Rattus norvegicus Gnaz (Guanine nucleotide-binding protein G(z) subunit alpha)

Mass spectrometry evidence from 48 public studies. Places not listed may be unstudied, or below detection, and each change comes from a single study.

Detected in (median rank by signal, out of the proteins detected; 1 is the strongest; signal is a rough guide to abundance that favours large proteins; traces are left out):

medial amygdala | no. 510 of 4500 (1 study)
cerebral cortex | no. 520 of 3900 (1 study)
hippocampus | no. 590 of 4200 (10 studies, middle half 550 to 780)
frontal cortex | no. 690 of 5800 (2 studies, 520 to 860)
lateral septum | no. 570 of 3800 (1 study)
neocortex | no. 550 of 3300 (1 study)
cerebellum molecular layer | no. 710 of 5100 (1 study)
nucleus accumbens | no. 840 of 5900 (2 studies, 640 to 1000)
blood | no. 510 of 1400 (1 study)
medial prefrontal cortex | no. 930 of 4500 (1 study)
cerebellar white matter | no. 1000 of 4900 (1 study)
brain | no. 850 of 3200 (9 studies, middle half 630 to 1200)
cortical neurons | no. 920 of 3300 (2 studies, 710 to 1100)
spinal cord | no. 1400 of 5500 (4 studies, 770 to 1800)
INS-1E cells | no. 1800 of 6300 (2 studies, 1700 to 1900)
neurointermediate lobe of pituitary | no. 2000 of 7400 (2 studies, 1200 to 2900)
spinal dorsal horn | no. 1100 of 1700 (1 study)
INS-1 832/13 cells | no. 1600 of 3200 (1 study)
trigeminal ganglion | no. 2000 of 4800 (1 study)
testis | no. 1700 of 2800 (1 study)
INS-1 cells | no. 3300 of 5000 (1 study)

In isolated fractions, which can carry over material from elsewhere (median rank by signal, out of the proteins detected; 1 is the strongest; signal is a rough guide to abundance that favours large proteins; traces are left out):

hippocampus, synaptosomes | no. 180 of 2100 (1 study)
frontal cortex, synaptosomes | no. 360 of 6700 (1 study)
INS-1E cells, nucleus | no. 460 of 9300 (1 study)
striatum, membranes | no. 310 of 2400 (1 study)
cultured neurons, membranes | no. 320 of 2300 (1 study)
prefrontal cortex, synaptosomes | no. 300 of 1800 (1 study)
prefrontal cortex, non-synaptic mitochondria | no. 260 of 960 (1 study)
hippocampus, synaptoneurosomes | no. 550 of 3800 (1 study)
brain, synaptic vesicles | no. 690 of 3200 (1 study)
INS-1E cells, membranes | no. 1900 of 9300 (1 study)

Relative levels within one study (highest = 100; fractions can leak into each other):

brain 100, spleen 3
fractions of INS-1E cells: nucleus 100, whole 10, membranes 10, cytoplasm 1

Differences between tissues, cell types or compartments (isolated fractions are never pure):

Rattus norvegicus | brain vs liver | quantified only in brain (n=3)
Rattus norvegicus INS-1E cells | cytoplasm vs total lysate | 13× lower (n=3)
Rattus norvegicus INS-1E cells | nucleus vs total lysate | 8.8× higher (n=3)
Rattus norvegicus | liver vs brain | quantified only in brain (n=8, technical repeats)